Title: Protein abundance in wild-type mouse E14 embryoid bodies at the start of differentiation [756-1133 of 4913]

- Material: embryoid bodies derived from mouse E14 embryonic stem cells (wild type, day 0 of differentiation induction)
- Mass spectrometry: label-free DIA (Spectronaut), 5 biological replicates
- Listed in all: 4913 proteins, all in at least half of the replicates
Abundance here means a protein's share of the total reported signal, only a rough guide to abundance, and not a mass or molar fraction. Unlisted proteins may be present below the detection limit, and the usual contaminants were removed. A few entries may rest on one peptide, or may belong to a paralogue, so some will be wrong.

Gene,Abundance (%)
Ddx6,0.018
Jpt2,0.018
Spr,0.018
Mapre1,0.018
Cdc42,0.018
Bcat2,0.018
Aldh9a1,0.018
Cotl1,0.018
Snrpf,0.018
Cbx1,0.018
Txndc17,0.018
Atp6v1a,0.018
Nsfl1c,0.018
Pdcd5,0.018
Fdps,0.018
Galk1,0.018
Psap,0.018
Prmt3,0.018
Chd4,0.018
Sars1,0.018
Hdgf,0.018
Fbxo9,0.018
Bzw2,0.018
Pes1,0.018
Gnl3,0.017
Nob1,0.017
Naa15,0.017
Eif5,0.017
Obsl1,0.017
Mrpl12,0.017
Magoh,0.017
Nudcd2,0.017
Psmd5,0.017
Usp7,0.017
Uchl3,0.017
Xrcc6,0.017
Aaas,0.017
Acin1,0.017
Psmd6,0.017
Nudt5,0.017
Pgrmc1,0.017
Rrs1,0.017
Ddx3y,0.017
Capza2,0.017
Ide,0.017
Lonp1,0.017
Mars1,0.017
Cnpy2,0.017
Kif13a,0.017
Map4,0.017
Lta4h,0.017
Pcca,0.017
Rbpms,0.017
Gtpbp4,0.017
Ipo9,0.017
Nap1l4,0.017
Cpsf6,0.017
Dkc1,0.017
Dlst,0.017
Pkn1,0.017
Plec,0.017
Thrap3,0.017
Itgb1,0.017
Pmpcb,0.017
Actr2,0.017
Enah,0.016
Flnc,0.016
Hcfc1,0.016
Stard4,0.016
Cndp2,0.016
Dynll1,0.016
Xpnpep1,0.016
Cfdp1,0.016
H2ax,0.016
Esrrb,0.016
Impdh1,0.016
Crip1,0.016
Pym1,0.016
Itsn1,0.016
Cdc37,0.016
Bsg,0.016
Ifitm3,0.016
Smarcc1,0.016
Itgb6,0.016
Slc29a1,0.016
Sgta,0.016
Crocc,0.016
Esd,0.016
Rap1a,0.016
Ppp1r7,0.016
Sap18,0.016
Hyou1,0.016
Crmp1,0.016
Mtdh,0.016
Slain1,0.016
Trip12,0.016
Psmb4,0.016
Ogt,0.016
Ube2l3,0.016
Sptan1,0.016
Btf3l4,0.016
Srsf9,0.016
Safb,0.016
Tomm20,0.016
Sptbn1,0.016
Mtch2,0.016
Ogdh,0.016
Smc4,0.016
Vapa,0.016
Tpd52l2,0.016
Ddx1,0.016
Itpa,0.016
Rtcb,0.016
Psmd8,0.016
Psmd3,0.016
Nop2,0.016
Atp6v1f,0.015
Tomm34,0.015
Smc2,0.015
Tomm70,0.015
Aimp2,0.015
Pcnp,0.015
Rpn2,0.015
Gar1,0.015
Cops3,0.015
Dnmt3a,0.015
Pepd,0.015
Vapb,0.015
Myh10,0.015
Timm8a1,0.015
Mapk3,0.015
Rif1,0.015
Dync1li1,0.015
Slc7a5,0.015
Pfdn2,0.015
Wdr1,0.015
Dnajc7,0.015
Cul4b,0.015
Nhp2,0.015
Myef2,0.015
Copa,0.015
Acp6,0.015
Otub1,0.015
Anxa6,0.015
Atp6v1e1,0.015
Rac1,0.015
Hadhb,0.015
Psmb3,0.015
Dppa4,0.015
Gtf2i,0.015
Sec61a2,0.015
Cbr1,0.015
Lsm8,0.015
Nudt12,0.015
Arcn1,0.015
Stt3a,0.015
Thop1,0.015
Abcf2,0.015
Hat1,0.015
Slc25a13,0.015
Pfkl,0.015
Dpp3,0.015
Nat10,0.015
Mapre2,0.015
Hk2,0.015
Nedd8,0.015
Dis3,0.015
Atxn2l,0.014
Nmt1,0.014
Uqcrq,0.014
Sf3a1,0.014
Ubtf,0.014
Ripor2,0.014
Lsm4,0.014
Tbcb,0.014
Cops4,0.014
Ppan,0.014
Lmnb2,0.014
Cggbp1,0.014
Myg1,0.014
Nsd1,0.014
Pfdn6,0.014
Sf1,0.014
Ghitm,0.014
Eif3j2,0.014
Psme3,0.014
Cox17,0.014
Ifitm2,0.014
Myh9,0.014
Ube2m,0.014
Sf3b6,0.014
Cttn,0.014
Acat1,0.014
Dcps,0.014
Ap1g1,0.014
Ddx18,0.014
Vps29,0.014
Ddx19a,0.014
Klc4,0.014
Acaa1a,0.014
Rbpj,0.014
Drg1,0.014
Pin1,0.014
Twf1,0.014
Sumo1,0.014
Snx2,0.014
Suclg1,0.014
Coro1b,0.014
Mta3,0.014
Eif4g2,0.014
Atp6v1h,0.014
Rab18,0.014
Eif4a2,0.014
Acot13,0.014
Wdr18,0.014
Adk,0.014
Ckap4,0.013
Pspc1,0.013
Napa,0.013
Pycr1,0.013
Hsd17b12,0.013
Tuba8,0.013
Emsy,0.013
Rnh1,0.013
Rbpms2,0.013
Clic1,0.013
Snrnp40,0.013
Lin28a,0.013
Tnpo3,0.013
Sf3a3,0.013
Ppil1,0.013
Impa1,0.013
Ppp1cc,0.013
Immt,0.013
Ubfd1,0.013
Grpel1,0.013
Atp5mk,0.013
Hadha,0.013
Cul2,0.013
Igf2r,0.013
C3,0.013
Ap1b1,0.013
Prpf4,0.013
Wdr43,0.013
Rab5c,0.013
Naa50,0.013
Ap2a2,0.013
Uqcrb,0.013
Xrcc5,0.013
Ctps1,0.013
Nacc1,0.013
Adsl,0.013
Tpd52,0.013
Abracl,0.013
Anxa11,0.013
Dpysl2,0.013
Arglu1,0.013
Nampt,0.013
Lsm2,0.013
Nup62,0.013
Nit2,0.012
Cdc73,0.012
Hsd17b4,0.012
Pelp1,0.012
Rangap1,0.012
Cyp51a1,0.012
Eif5b,0.012
Lyar,0.012
Macf1,0.012
Pbrm1,0.012
Ppp4r4,0.012
Marcks,0.012
Tcerg1,0.012
Copb2,0.012
Qdpr,0.012
Sart3,0.012
Usp9x,0.012
Txndc12,0.012
Atr,0.012
Pak1ip1,0.012
Gpx1,0.012
Wars1,0.012
Zc3h13,0.012
Atad3a,0.012
Gstp1,0.012
Coro1c,0.012
Uqcrfs1,0.012
Uchl1,0.012
Pdcd11,0.012
Ubl5,0.012
Gmfb,0.012
Arpc2,0.012
Impact,0.012
Echs1,0.012
Aldh18a1,0.012
Rbm25,0.012
Pqbp1,0.012
Prps1,0.012
Ddx46,0.012
Prpf31,0.012
Smarca4,0.012
Brix1,0.012
Srsf5,0.012
Ythdf3,0.012
Ssr4,0.012
Rpa3,0.012
Rfc4,0.012
Sucla2,0.012
Snrpb2,0.012
Hdgfl2,0.012
Rpf2,0.012
Oxsr1,0.012
Cnot1,0.012
Tbca,0.012
Smarcd1,0.012
Srpk1,0.012
Rfc2,0.012
Smchd1,0.012
Prrc2c,0.012
Atp6v1g1,0.012
Senp3,0.012
Dnmt1,0.012
Tyms,0.012
Srsf10,0.012
Acadm,0.012
Ubl7,0.012
Gatad2a,0.012
Ehd1,0.011
Ubap2l,0.011
Cpne3,0.011
Septin3,0.011
Srrm1,0.011
Dynll2,0.011
Lrrc7,0.011
Mta2,0.011
Dynlrb1,0.011
Snw1,0.011
Rpl37a,0.011
Cars1,0.011
Vcl,0.011
Prpf6,0.011
Mesd,0.011
Vps26b,0.011
Smc1a,0.011
Cyc1,0.011
Csde1,0.011
Ap2m1,0.011
Hspa14,0.011
Armc10,0.011
Pbdc1,0.011
Rrp1b,0.011
Uchl5,0.011
Urod,0.011
Ap2b1,0.011
Nras,0.011
Zfp57,0.011
Rnmt,0.011
Bckdha,0.011
Ftsj3,0.011
Itga6,0.011
Myh14,0.011
Eif4ebp1,0.011
Edf1,0.011
Ctnnbl1,0.011
Usp14,0.011
Lars2,0.011
Pou5f1,0.011
Rab1b,0.011
Pafah1b3,0.011
Cenpv,0.011
Akr1e2,0.011
Ric8a,0.011
Crkl,0.011
Grhpr,0.011
Dhfr,0.011
Vps4b,0.011
Cyb5a,0.011
Akr1b7,0.011